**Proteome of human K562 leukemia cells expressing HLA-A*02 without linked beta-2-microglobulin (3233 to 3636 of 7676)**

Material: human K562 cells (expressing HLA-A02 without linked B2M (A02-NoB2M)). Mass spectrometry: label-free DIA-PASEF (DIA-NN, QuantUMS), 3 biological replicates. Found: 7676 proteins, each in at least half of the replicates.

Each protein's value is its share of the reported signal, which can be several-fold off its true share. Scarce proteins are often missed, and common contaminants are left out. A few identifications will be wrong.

3233. ANTXR2, Anthrax toxin receptor 2: 47 ppm
3234. EXOC5, Exocyst complex component 5: 47 ppm
3235. C11orf68, UPF0696 protein C11orf68: 47 ppm
3236. ABRAXAS2, BRISC complex subunit Abraxas 2: 47 ppm
3237. ERCC2, General transcription and DNA repair factor IIH helicase subunit XPD: 47 ppm
3238. PFKFB2, 6-phosphofructo-2-kinase/fructose-2,6-bisphosphatase 2: 47 ppm
3239. TRIP10, Cdc42-interacting protein 4: 47 ppm
3240. FKBP15, FK506-binding protein 15: 47 ppm
3241. HAX1, HCLS1-associated protein X-1: 47 ppm
3242. MYO1C, Unconventional myosin-Ic: 47 ppm
3243. CFAP298, Cilia- and flagella-associated protein 298: 47 ppm
3244. NPC1, NPC intracellular cholesterol transporter 1: 47 ppm
3245. SHTN1, Shootin-1: 47 ppm
3246. NAA20, N-alpha-acetyltransferase 20: 47 ppm
3247. C12orf57, Protein C10: 47 ppm
3248. AQR, RNA helicase aquarius: 47 ppm
3249. LSM7, U6 snRNA-associated Sm-like protein LSm7: 47 ppm
3250. DCTN5, Dynactin subunit 5: 46 ppm
3251. NDUFB5, NADH dehydrogenase [ubiquinone] 1 beta subcomplex subunit 5, mitochondrial: 46 ppm
3252. UBE2E2, Ubiquitin-conjugating enzyme E2 E2: 46 ppm
3253. BRI3BP, BRI3-binding protein: 46 ppm
3254. ABHD10, Palmitoyl-protein thioesterase ABHD10, mitochondrial: 46 ppm
3255. CD59, CD59 glycoprotein: 46 ppm
3256. NDUFB11, NADH dehydrogenase [ubiquinone] 1 beta subcomplex subunit 11, mitochondrial: 46 ppm
3257. PLSCR1, Phospholipid scramblase 1: 46 ppm
3258. SLC35F2, Solute carrier family 35 member F2: 46 ppm
3259. CHCHD1, Small ribosomal subunit protein mS37: 46 ppm
3260. FAM178B, Protein FAM178B: 46 ppm
3261. STAU2, Double-stranded RNA-binding protein Staufen homolog 2: 46 ppm
3262. LSM14B, Protein LSM14 homolog B: 46 ppm
3263. RP2, Protein XRP2: 46 ppm
3264. METTL16, RNA N(6)-adenosine-methyltransferase METTL16: 46 ppm
3265. GRPEL2, GrpE protein homolog 2, mitochondrial: 46 ppm
3266. MFSD1, Lysosomal dipeptide transporter MFSD1: 46 ppm
3267. TOR1A, Torsin-1A: 46 ppm
3268. TMEM97, Sigma intracellular receptor 2: 46 ppm
3269. RPE, Ribulose-phosphate 3-epimerase: 46 ppm
3270. ALG5, Dolichyl-phosphate beta-glucosyltransferase: 46 ppm
3271. NFIC, Nuclear factor 1 C-type: 46 ppm
3272. PAXBP1, PAX3- and PAX7-binding protein 1: 46 ppm
3273. SOCS2, Suppressor of cytokine signaling 2: 46 ppm
3274. VAMP4, Vesicle-associated membrane protein 4: 46 ppm
3275. TNIK, TRAF2 and NCK-interacting protein kinase: 46 ppm
3276. VPS26C, Vacuolar protein sorting-associated protein 26C: 46 ppm
3277. PLIN2, Perilipin-2: 46 ppm
3278. POLD3, DNA polymerase delta subunit 3: 46 ppm
3279. MRPS12, Small ribosomal subunit protein uS12m: 46 ppm
3280. XIAP, E3 ubiquitin-protein ligase XIAP: 46 ppm
3281. CIAO2B, Cytosolic iron-sulfur assembly component 2B: 46 ppm
3282. TMED4, Transmembrane emp24 domain-containing protein 4: 46 ppm
3283. POLR2J, DNA-directed RNA polymerase II subunit RPB11-a: 46 ppm
3284. RNF2, E3 ubiquitin-protein ligase RING2: 46 ppm
3285. CLCC1, Chloride channel CLIC-like protein 1: 46 ppm
3286. MT-ND5, NADH-ubiquinone oxidoreductase chain 5: 46 ppm
3287. XRCC4, DNA repair protein XRCC4: 46 ppm
3288. C9orf78, Splicing factor C9orf78: 46 ppm
3289. PREPL, Prolyl endopeptidase-like: 46 ppm
3290. ECM1, Extracellular matrix protein 1: 46 ppm
3291. NDRG2, Protein NDRG2: 46 ppm
3292. TAB1, TGF-beta-activated kinase 1 and MAP3K7-binding protein 1: 46 ppm
3293. SURF6, Surfeit locus protein 6: 45 ppm
3294. DUS3L, tRNA-dihydrouridine(47) synthase [NAD(P)(+)]-like: 45 ppm
3295. AP1S1, AP-1 complex subunit sigma-1A: 45 ppm
3296. GOLGA3, Golgin subfamily A member 3: 45 ppm
3297. TMEM41B, Transmembrane protein 41B: 45 ppm
3298. DHRS11, Dehydrogenase/reductase SDR family member 11: 45 ppm
3299. SKA1, SKA complex subunit 1: 45 ppm
3300. CLPB, Mitochondrial disaggregase: 45 ppm
3301. GADD45GIP1, Large ribosomal subunit protein mL64: 45 ppm
3302. PARVB, Beta-parvin: 45 ppm
3303. SNF8, Vacuolar-sorting protein SNF8: 45 ppm
3304. AMDHD2, N-acetylglucosamine-6-phosphate deacetylase: 45 ppm
3305. PTGR2, Prostaglandin reductase 2: 45 ppm
3306. KNTC1, Kinetochore-associated protein 1: 45 ppm
3307. POLA1, DNA polymerase alpha catalytic subunit: 45 ppm
3308. INTS4, Integrator complex subunit 4: 45 ppm
3309. SPAG5, Sperm-associated antigen 5: 45 ppm
3310. NOP53, Ribosome biogenesis protein NOP53: 45 ppm
3311. WNK1, Serine/threonine-protein kinase WNK1: 45 ppm
3312. ATP6AP2, Renin receptor: 45 ppm
3313. SETX, Probable helicase senataxin: 45 ppm
3314. MRPL34, Large ribosomal subunit protein bL34m: 45 ppm
3315. STX18, Syntaxin-18: 45 ppm
3316. ERBIN, Erbin: 45 ppm
3317. DCAKD, Dephospho-CoA kinase domain-containing protein: 45 ppm
3318. CIP2A, Protein CIP2A: 45 ppm
3319. SDAD1, Protein SDA1 homolog: 45 ppm
3320. SNX27, Sorting nexin-27: 45 ppm
3321. FOXRED1, FAD-dependent oxidoreductase domain-containing protein 1: 45 ppm
3322. GTF2B, Transcription initiation factor IIB: 45 ppm
3323. GPCPD1, Glycerophosphocholine phosphodiesterase GPCPD1: 45 ppm
3324. DNM1, Dynamin-1: 45 ppm
3325. XAB2, Pre-mRNA-splicing factor SYF1: 45 ppm
3326. KYAT1, Kynurenine--oxoglutarate transaminase 1: 45 ppm
3327. PYGL, Glycogen phosphorylase, liver form: 45 ppm
3328. ROCK2, Rho-associated protein kinase 2: 45 ppm
3329. UBE2A, Ubiquitin-conjugating enzyme E2 A: 45 ppm
3330. SCARB2, Lysosome membrane protein 2: 45 ppm
3331. RTF2, Replication termination factor 2: 45 ppm
3332. VPS53, Vacuolar protein sorting-associated protein 53 homolog: 45 ppm
3333. DNAJC6, Auxilin: 45 ppm
3334. RBM26, RNA-binding protein 26: 45 ppm
3335. SLC39A3, Zinc transporter ZIP3: 45 ppm
3336. NIT1, Deaminated glutathione amidase: 45 ppm
3337. TUBGCP2, Gamma-tubulin complex component 2: 45 ppm
3338. MVK, Mevalonate kinase: 45 ppm
3339. LIN7A, Protein lin-7 homolog A: 45 ppm
3340. VPS36, Vacuolar protein-sorting-associated protein 36: 45 ppm
3341. MRM1, rRNA methyltransferase 1, mitochondrial: 45 ppm
3342. POLE3, DNA polymerase epsilon subunit 3: 44 ppm
3343. PPP1R18, Phostensin: 44 ppm
3344. VCPIP1, Deubiquitinating protein VCPIP1: 44 ppm
3345. BUD23, 18S rRNA (guanine-N(7))-methyltransferase: 44 ppm
3346. CIAO3, Cytosolic iron-sulfur assembly component 3: 44 ppm
3347. EML2, Echinoderm microtubule-associated protein-like 2: 44 ppm
3348. AFG2B, ATPase family gene 2 protein homolog B: 44 ppm
3349. MCFD2, Multiple coagulation factor deficiency protein 2: 44 ppm
3350. ARL2BP, ADP-ribosylation factor-like protein 2-binding protein: 44 ppm
3351. XPO6, Exportin-6: 44 ppm
3352. CXorf38, Uncharacterized protein CXorf38: 44 ppm
3353. RRAGA, Ras-related GTP-binding protein A: 44 ppm
3354. AURKA, Aurora kinase A: 44 ppm
3355. TBC1D5, TBC1 domain family member 5: 44 ppm
3356. CDKN2AIP, CDKN2A-interacting protein: 44 ppm
3357. MAGT1, Dolichyl-diphosphooligosaccharide--protein glycosyltransferase subunit MAGT1: 44 ppm
3358. NFYC, Nuclear transcription factor Y subunit gamma: 44 ppm
3359. ACAP2, Arf-GAP with coiled-coil, ANK repeat and PH domain-containing protein 2: 44 ppm
3360. EEF2K, Eukaryotic elongation factor 2 kinase: 44 ppm
3361. NUP42, Nucleoporin NUP42: 44 ppm
3362. IKBIP, Inhibitor of nuclear factor kappa-B kinase-interacting protein: 44 ppm
3363. PPP1R9B, Neurabin-2: 44 ppm
3364. SMC6, Structural maintenance of chromosomes protein 6: 44 ppm
3365. SHPK, Sedoheptulokinase: 44 ppm
3366. TRIR, Telomerase RNA component interacting RNase: 44 ppm
3367. CSTF2T, Cleavage stimulation factor subunit 2 tau variant: 44 ppm
3368. TRIT1, tRNA dimethylallyltransferase: 44 ppm
3369. ARHGAP35, Rho GTPase-activating protein 35: 44 ppm
3370. CENPC, Centromere protein C: 44 ppm
3371. NAPRT, Nicotinate phosphoribosyltransferase: 44 ppm
3372. COG7, Conserved oligomeric Golgi complex subunit 7: 44 ppm
3373. PEX19, Peroxisomal biogenesis factor 19: 44 ppm
3374. METTL5, rRNA N(6)-adenosine-methyltransferase METTL5: 44 ppm
3375. DPP9, Dipeptidyl peptidase 9: 44 ppm
3376. MGME1, Mitochondrial genome maintenance exonuclease 1: 44 ppm
3377. EEA1, Early endosome antigen 1: 44 ppm
3378. ZC3H7B, Zinc finger CCCH domain-containing protein 7B: 44 ppm
3379. NIPBL, Nipped-B-like protein: 44 ppm
3380. KNSTRN, Small kinetochore-associated protein: 44 ppm
3381. PPP1R2, Protein phosphatase inhibitor 2: 44 ppm
3382. WRNIP1, ATPase WRNIP1: 44 ppm
3383. SLC37A4, Glucose-6-phosphate exchanger SLC37A4: 44 ppm
3384. SLC35B2, Adenosine 3'-phospho 5'-phosphosulfate transporter 1: 44 ppm
3385. NPC2, NPC intracellular cholesterol transporter 2: 44 ppm
3386. RACGAP1, Rac GTPase-activating protein 1: 44 ppm
3387. MAU2, MAU2 chromatid cohesion factor homolog: 44 ppm
3388. SLC12A9, Solute carrier family 12 member 9: 44 ppm
3389. CAND2, Cullin-associated NEDD8-dissociated protein 2: 44 ppm
3390. SUPT6H, Transcription elongation factor SPT6: 44 ppm
3391. CGGBP1, CGG triplet repeat-binding protein 1: 44 ppm
3392. RMND5A, E3 ubiquitin-protein transferase RMND5A: 44 ppm
3393. CHMP2B, Charged multivesicular body protein 2b: 44 ppm
3394. NDUFA11, NADH dehydrogenase [ubiquinone] 1 alpha subcomplex subunit 11: 44 ppm
3395. GOLGB1, Golgin subfamily B member 1: 44 ppm
3396. CAMK2G, Calcium/calmodulin-dependent protein kinase type II subunit gamma: 44 ppm
3397. MRPS10, Small ribosomal subunit protein uS10m: 44 ppm
3398. FADS1, Acyl-CoA (8-3)-desaturase: 43 ppm
3399. AGAP3, Arf-GAP with GTPase, ANK repeat and PH domain-containing protein 3: 43 ppm
3400. SSBP3, Single-stranded DNA-binding protein 3: 43 ppm
3401. BRD2, Bromodomain-containing protein 2: 43 ppm
3402. TENT4B, Terminal nucleotidyltransferase 4B: 43 ppm
3403. GNL2, Nucleolar GTP-binding protein 2: 43 ppm
3404. ERI1, 3'-5' exoribonuclease 1: 43 ppm
3405. SAP30BP, SAP30-binding protein: 43 ppm
3406. SMYD5, Protein-lysine N-trimethyltransferase SMYD5: 43 ppm
3407. RIOK1, Serine/threonine-protein kinase RIO1: 43 ppm
3408. EIPR1, EARP and GARP complex-interacting protein 1: 43 ppm
3409. NFKB1, Nuclear factor NF-kappa-B p105 subunit: 43 ppm
3410. DCP2, m7GpppN-mRNA hydrolase: 43 ppm
3411. STRN4, Striatin-4: 43 ppm
3412. NEDD4L, E3 ubiquitin-protein ligase NEDD4-like: 43 ppm
3413. SLC25A33, Solute carrier family 25 member 33: 43 ppm
3414. ANAPC1, Anaphase-promoting complex subunit 1: 43 ppm
3415. USP11, Ubiquitin carboxyl-terminal hydrolase 11: 43 ppm
3416. GABPA, GA-binding protein alpha chain: 43 ppm
3417. SBNO1, Protein strawberry notch homolog 1: 43 ppm
3418. SMARCA2, SWI/SNF-related matrix-associated actin-dependent regulator of chromatin subfamily A member 2: 43 ppm
3419. DUSP12, Dual specificity protein phosphatase 12: 43 ppm
3420. TMX3, Protein disulfide-isomerase TMX3: 43 ppm
3421. RAB22A, Ras-related protein Rab-22A: 43 ppm
3422. ARL8A, ADP-ribosylation factor-like protein 8A: 43 ppm
3423. POLR3C, DNA-directed RNA polymerase III subunit RPC3: 43 ppm
3424. SPART, Spartin: 43 ppm
3425. PPP3CA, Protein phosphatase 3 catalytic subunit alpha: 43 ppm
3426. CHD1L, Chromodomain-helicase-DNA-binding protein 1-like: 43 ppm
3427. HSBP1, Heat shock factor-binding protein 1: 43 ppm
3428. PARD6B, Partitioning defective 6 homolog beta: 43 ppm
3429. HTRA2, Serine protease HTRA2, mitochondrial: 43 ppm
3430. FNTA, Protein farnesyltransferase/geranylgeranyltransferase type-1 subunit alpha: 43 ppm
3431. DCAF16, DDB1- and CUL4-associated factor 16: 43 ppm
3432. CBFA2T3, Protein CBFA2T3: 43 ppm
3433. GPN1, GPN-loop GTPase 1: 43 ppm
3434. UFSP2, Ufm1-specific protease 2: 43 ppm
3435. CYB5A, Cytochrome b5: 43 ppm
3436. TUBGCP3, Gamma-tubulin complex component 3: 42 ppm
3437. GDAP2, Ganglioside-induced differentiation-associated protein 2: 42 ppm
3438. TUT1, Speckle targeted PIP5K1A-regulated poly(A) polymerase: 42 ppm
3439. WDR33, pre-mRNA 3' end processing protein WDR33: 42 ppm
3440. TAF9, Transcription initiation factor TFIID subunit 9: 42 ppm
3441. GIGYF2, GRB10-interacting GYF protein 2: 42 ppm
3442. TMEM68, DGAT1/2-independent enzyme synthesizing storage lipids: 42 ppm
3443. ZNF598, E3 ubiquitin-protein ligase ZNF598: 42 ppm
3444. GSTM3, Glutathione S-transferase Mu 3: 42 ppm
3445. LEMD3, Inner nuclear membrane protein Man1: 42 ppm
3446. ZNF24, Zinc finger protein 24: 42 ppm
3447. LCMT1, Leucine carboxyl methyltransferase 1: 42 ppm
3448. VPS18, Vacuolar protein sorting-associated protein 18 homolog: 42 ppm
3449. SEC11C, Signal peptidase complex catalytic subunit SEC11C: 42 ppm
3450. PRKD2, Serine/threonine-protein kinase D2: 42 ppm
3451. MTRR, Methionine synthase reductase: 42 ppm
3452. RFXAP, Regulatory factor X-associated protein: 42 ppm
3453. PHKA1, Phosphorylase b kinase regulatory subunit alpha, skeletal muscle isoform: 42 ppm
3454. AIDA, Axin interactor, dorsalization-associated protein: 42 ppm
3455. STK38, Serine/threonine-protein kinase 38: 42 ppm
3456. ARAF, Serine/threonine-protein kinase A-Raf: 42 ppm
3457. CUX1, Homeobox protein cut-like 1: 42 ppm
3458. ALDH5A1, Succinate-semialdehyde dehydrogenase, mitochondrial: 42 ppm
3459. MRPL27, Large ribosomal subunit protein bL27m: 42 ppm
3460. ERLIN1, Erlin-1: 42 ppm
3461. CCDC59, Thyroid transcription factor 1-associated protein 26: 42 ppm
3462. NEDD4, E3 ubiquitin-protein ligase NEDD4: 42 ppm
3463. HPS6, BLOC-2 complex member HPS6: 42 ppm
3464. HACL1, 2-hydroxyacyl-CoA lyase 1: 42 ppm
3465. PSMG4, Proteasome assembly chaperone 4: 42 ppm
3466. INTS14, Integrator complex subunit 14: 42 ppm
3467. PSME4, Proteasome activator complex subunit 4: 42 ppm
3468. QTRT1, Queuine tRNA-ribosyltransferase catalytic subunit 1: 42 ppm
3469. OS9, Protein OS-9: 42 ppm
3470. RANBP10, Ran-binding protein 10: 42 ppm
3471. DUSP23, Dual specificity protein phosphatase 23: 42 ppm
3472. UBE2Q1, Ubiquitin-conjugating enzyme E2 Q1: 42 ppm
3473. ZNHIT6, Box C/D snoRNA protein 1: 42 ppm
3474. GBE1, 1,4-alpha-glucan-branching enzyme: 42 ppm
3475. CTCF, Transcriptional repressor CTCF: 42 ppm
3476. AARSD1, Alanyl-tRNA editing protein Aarsd1: 42 ppm
3477. PDPR, Pyruvate dehydrogenase phosphatase regulatory subunit, mitochondrial: 42 ppm
3478. GIPC1, PDZ domain-containing protein GIPC1: 42 ppm
3479. COX7A2L, Cytochrome c oxidase subunit 7A2-like, mitochondrial: 42 ppm
3480. TIMM21, Mitochondrial import inner membrane translocase subunit Tim21: 42 ppm
3481. PPP4R3A, Serine/threonine-protein phosphatase 4 regulatory subunit 3A: 42 ppm
3482. SRPK2, SRSF protein kinase 2: 42 ppm
3483. MLLT11, Protein AF1q: 42 ppm
3484. PIR, Pirin: 42 ppm
3485. NRF1, Nuclear respiratory factor 1: 42 ppm
3486. INTS13, Integrator complex subunit 13: 42 ppm
3487. DDX31, ATP-dependent DNA helicase DDX31: 42 ppm
3488. PDRG1, p53 and DNA damage-regulated protein 1: 42 ppm
3489. GNA11, Guanine nucleotide-binding protein subunit alpha-11: 41 ppm
3490. MAP7D1, MAP7 domain-containing protein 1: 41 ppm
3491. TRIM65, E3 ubiquitin-protein ligase TRIM65: 41 ppm
3492. DHODH, Dihydroorotate dehydrogenase (quinone), mitochondrial: 41 ppm
3493. RNF181, E3 ubiquitin-protein ligase RNF181: 41 ppm
3494. DDX10, Probable ATP-dependent RNA helicase DDX10: 41 ppm
3495. RNF20, E3 ubiquitin-protein ligase BRE1A: 41 ppm
3496. PNPLA4, Patatin-like phospholipase domain-containing protein 4: 41 ppm
3497. CTSL, Procathepsin L: 41 ppm
3498. NCOA7, Nuclear receptor coactivator 7: 41 ppm
3499. CBLL1, E3 ubiquitin-protein ligase Hakai: 41 ppm
3500. GRB10, Growth factor receptor-bound protein 10: 41 ppm
3501. ALG9, Alpha-1,2-mannosyltransferase ALG9: 41 ppm
3502. TMEM126B, Complex I assembly factor TMEM126B, mitochondrial: 41 ppm
3503. ZWILCH, Protein zwilch homolog: 41 ppm
3504. GTF2A1, Transcription initiation factor IIA subunit 1: 41 ppm
3505. VMA21, Vacuolar ATPase assembly integral membrane protein VMA21: 41 ppm
3506. PTER, N-acetyltaurine hydrolase: 41 ppm
3507. WDFY1, WD repeat and FYVE domain-containing protein 1: 41 ppm
3508. EDEM3, ER degradation-enhancing alpha-mannosidase-like protein 3: 41 ppm
3509. SLC38A2, Sodium-coupled neutral amino acid symporter 2: 41 ppm
3510. POU2F1, POU domain, class 2, transcription factor 1: 41 ppm
3511. VPS28, Vacuolar protein sorting-associated protein 28 homolog: 41 ppm
3512. MED18, Mediator of RNA polymerase II transcription subunit 18: 41 ppm
3513. FYB1, FYN-binding protein 1: 41 ppm
3514. TSC22D4, TSC22 domain family protein 4: 41 ppm
3515. CNOT2, CCR4-NOT transcription complex subunit 2: 41 ppm
3516. POLR3D, DNA-directed RNA polymerase III subunit RPC4: 41 ppm
3517. WDR41, WD repeat-containing protein 41: 41 ppm
3518. MAGI1, Membrane-associated guanylate kinase, WW and PDZ domain-containing protein 1: 41 ppm
3519. TMEM11, Transmembrane protein 11, mitochondrial: 41 ppm
3520. WAS, Actin nucleation-promoting factor WAS: 41 ppm
3521. LSR, Lipolysis-stimulated lipoprotein receptor: 41 ppm
3522. PBX2, Pre-B-cell leukemia transcription factor 2: 41 ppm
3523. TXLNG, Gamma-taxilin: 41 ppm
3524. EML3, Echinoderm microtubule-associated protein-like 3: 41 ppm
3525. CEP85, Centrosomal protein of 85 kDa: 41 ppm
3526. DGKA, Diacylglycerol kinase alpha: 41 ppm
3527. ISCA2, Iron-sulfur cluster assembly 2 homolog, mitochondrial: 41 ppm
3528. THEMIS2, Protein THEMIS2: 41 ppm
3529. PIK3CG, Phosphatidylinositol 4,5-bisphosphate 3-kinase catalytic subunit gamma isoform: 41 ppm
3530. GCC2, GRIP and coiled-coil domain-containing protein 2: 41 ppm
3531. MCRIP1, Mapk-regulated corepressor-interacting protein 1: 41 ppm
3532. NUDT19, Acyl-coenzyme A diphosphatase NUDT19: 41 ppm
3533. CRADD, Death domain-containing protein CRADD: 41 ppm
3534. DOCK8, Dedicator of cytokinesis protein 8: 41 ppm
3535. CCZ1B/CCZ1, Vacuolar fusion protein CCZ1 homolog B: 41 ppm
3536. R3HDM4, R3H domain-containing protein 4: 41 ppm
3537. ALKBH5, RNA demethylase ALKBH5: 41 ppm
3538. RCC1L, RCC1-like G exchanging factor-like protein: 41 ppm
3539. PMF1, Polyamine-modulated factor 1: 41 ppm
3540. ATAD2B, ATPase family AAA domain-containing protein 2B: 41 ppm
3541. ZWINT, Outer kinetochore KNL1 complex subunit ZWINT: 40 ppm
3542. TERF2, Telomeric repeat-binding factor 2: 40 ppm
3543. BCL7C, B-cell CLL/lymphoma 7 protein family member C: 40 ppm
3544. CEP43, Centrosomal protein 43: 40 ppm
3545. AP4S1, AP-4 complex subunit sigma-1: 40 ppm
3546. PCTP, Phosphatidylcholine transfer protein: 40 ppm
3547. CCNDBP1, Cyclin-D1-binding protein 1: 40 ppm
3548. EIF4G3, Eukaryotic translation initiation factor 4 gamma 3: 40 ppm
3549. NES, Nestin: 40 ppm
3550. ANO10, Anoctamin-10: 40 ppm
3551. YTHDC2, 3'-5' RNA helicase YTHDC2: 40 ppm
3552. CCDC51, Mitochondrial potassium channel: 40 ppm
3553. BIRC6, Dual E2 ubiquitin-conjugating enzyme/E3 ubiquitin-protein ligase BIRC6: 40 ppm
3554. WAPL, Wings apart-like protein homolog: 40 ppm
3555. VPS51, Vacuolar protein sorting-associated protein 51 homolog: 40 ppm
3556. SDHD, Succinate dehydrogenase [ubiquinone] cytochrome b small subunit, mitochondrial: 40 ppm
3557. ARFGEF1, Brefeldin A-inhibited guanine nucleotide-exchange protein 1: 40 ppm
3558. KRR1, KRR1 small subunit processome component homolog: 40 ppm
3559. DEF6, Differentially expressed in FDCP 6 homolog: 40 ppm
3560. BAP1, Ubiquitin carboxyl-terminal hydrolase BAP1: 40 ppm
3561. ARL15, ADP-ribosylation factor-like protein 15: 40 ppm
3562. GP1BB, Platelet glycoprotein Ib beta chain: 40 ppm
3563. NUDT9, ADP-ribose pyrophosphatase, mitochondrial: 40 ppm
3564. LCLAT1, Lysocardiolipin acyltransferase 1: 40 ppm
3565. ZMYM4, Zinc finger MYM-type protein 4: 40 ppm
3566. RNF214, RING finger protein 214: 40 ppm
3567. CDC42BPA, Serine/threonine-protein kinase MRCK alpha: 40 ppm
3568. PHKB, Phosphorylase b kinase regulatory subunit beta: 40 ppm
3569. VPS26B, Vacuolar protein sorting-associated protein 26B: 40 ppm
3570. FASTKD1, FAST kinase domain-containing protein 1, mitochondrial: 40 ppm
3571. RPP14, Ribonuclease P protein subunit p14: 40 ppm
3572. TMEM209, Transmembrane protein 209: 40 ppm
3573. DHX29, ATP-dependent RNA helicase DHX29: 40 ppm
3574. RAB8B, Ras-related protein Rab-8B: 40 ppm
3575. PTPRC, Receptor-type tyrosine-protein phosphatase C: 40 ppm
3576. SNUPN, Snurportin-1: 40 ppm
3577. COX15, Heme A synthase COX15: 40 ppm
3578. MECR, Enoyl-[acyl-carrier-protein] reductase, mitochondrial: 40 ppm
3579. HIRIP3, HIRA-interacting protein 3: 40 ppm
3580. PIK3C3, Phosphatidylinositol 3-kinase catalytic subunit type 3: 40 ppm
3581. DNAJC21, DnaJ homolog subfamily C member 21: 40 ppm
3582. ATP11C, Phospholipid-transporting ATPase IG: 40 ppm
3583. CRPPA, D-ribitol-5-phosphate cytidylyltransferase: 40 ppm
3584. DPY30, Protein dpy-30 homolog: 40 ppm
3585. NECTIN2, Nectin-2: 40 ppm
3586. OXSM, 3-oxoacyl-[acyl-carrier-protein] synthase, mitochondrial: 40 ppm
3587. CCT6B, T-complex protein 1 subunit zeta-2: 40 ppm
3588. CWC27, Spliceosome-associated protein CWC27 homolog: 40 ppm
3589. PALS2, Protein PALS2: 40 ppm
3590. FMNL1, Formin-like protein 1: 40 ppm
3591. RAMAC, RNA guanine-N7 methyltransferase activating subunit: 40 ppm
3592. SLMAP, Sarcolemmal membrane-associated protein: 40 ppm
3593. PPP4R2, Serine/threonine-protein phosphatase 4 regulatory subunit 2: 40 ppm
3594. IREB2, Iron-responsive element-binding protein 2: 40 ppm
3595. MOCS2, Molybdopterin synthase catalytic subunit: 40 ppm
3596. DYRK1A, Dual specificity tyrosine-phosphorylation-regulated kinase 1A: 39 ppm
3597. MBLAC2, Acyl-coenzyme A thioesterase MBLAC2: 39 ppm
3598. ASCC3, Activating signal cointegrator 1 complex subunit 3: 39 ppm
3599. CNOT6L, CCR4-NOT transcription complex subunit 6-like: 39 ppm
3600. WDR47, WD repeat-containing protein 47: 39 ppm
3601. GLG1, Golgi apparatus protein 1: 39 ppm
3602. NUFIP2, FMR1-interacting protein NUFIP2: 39 ppm
3603. HERC4, Probable E3 ubiquitin-protein ligase HERC4: 39 ppm
3604. FARS2, Phenylalanine--tRNA ligase, mitochondrial: 39 ppm
3605. ISCU, Iron-sulfur cluster assembly enzyme ISCU: 39 ppm
3606. LSM5, U6 snRNA-associated Sm-like protein LSm5: 39 ppm
3607. LIMA1, LIM domain and actin-binding protein 1: 39 ppm
3608. COA1, Cytochrome c oxidase assembly factor 1 homolog: 39 ppm
3609. ITGAV, Integrin alpha-V: 39 ppm
3610. RWDD1, RWD domain-containing protein 1: 39 ppm
3611. IER3IP1, Immediate early response 3-interacting protein 1: 39 ppm
3612. GMNN, Geminin: 39 ppm
3613. MED23, Mediator of RNA polymerase II transcription subunit 23: 39 ppm
3614. FANCD2, Fanconi anemia group D2 protein: 39 ppm
3615. RAB18, Ras-related protein Rab-18: 39 ppm
3616. ABCB8, Mitochondrial potassium channel ATP-binding subunit: 39 ppm
3617. DPP7, Dipeptidyl peptidase 2: 39 ppm
3618. GPAT4, Glycerol-3-phosphate acyltransferase 4: 39 ppm
3619. ESF1, ESF1 homolog: 39 ppm
3620. MRPL51, Large ribosomal subunit protein mL51: 39 ppm
3621. URB2, Unhealthy ribosome biogenesis protein 2 homolog: 39 ppm
3622. SNX17, Sorting nexin-17: 39 ppm
3623. ADD2, Beta-adducin: 39 ppm
3624. KMT2D, Histone-lysine N-methyltransferase 2D: 39 ppm
3625. HOXB9, Homeobox protein Hox-B9: 39 ppm
3626. NFATC2, Nuclear factor of activated T-cells, cytoplasmic 2: 39 ppm
3627. COG4, Conserved oligomeric Golgi complex subunit 4: 39 ppm
3628. XPC, DNA repair protein complementing XP-C cells: 39 ppm
3629. GNE, Bifunctional UDP-N-acetylglucosamine 2-epimerase/N-acetylmannosamine kinase: 39 ppm
3630. TAMM41, Phosphatidate cytidylyltransferase, mitochondrial: 39 ppm
3631. ARIH2, E3 ubiquitin-protein ligase ARIH2: 39 ppm
3632. EHBP1L1, EH domain-binding protein 1-like protein 1: 39 ppm
3633. GOSR2, Golgi SNAP receptor complex member 2: 39 ppm
3634. MCAM, Cell surface glycoprotein MUC18: 39 ppm
3635. FMC1, Protein FMC1 homolog: 39 ppm
3636. PRSS21, Testisin: 39 ppm